Gallus gallus CMP/dCMP-type deaminase domain-containing protein (DCTD)

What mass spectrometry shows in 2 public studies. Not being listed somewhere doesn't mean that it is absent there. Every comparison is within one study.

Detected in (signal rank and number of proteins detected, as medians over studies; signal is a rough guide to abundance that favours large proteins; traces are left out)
DT40 cells | #2600 of 4100 (1 study)
chondrogenic micromass culture | #3300 of 5900 (1 study)

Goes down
day 15 vs day 1 of chondrogenic culture — chondrogenic micromass cultures from chicken embryonic limb bud chondroprogenitor cells — 4.1x (n=3)
day 6 vs day 1 of chondrogenic culture — chondrogenic micromass cultures from chicken embryonic limb bud chondroprogenitor cells — 4.1x (n=3)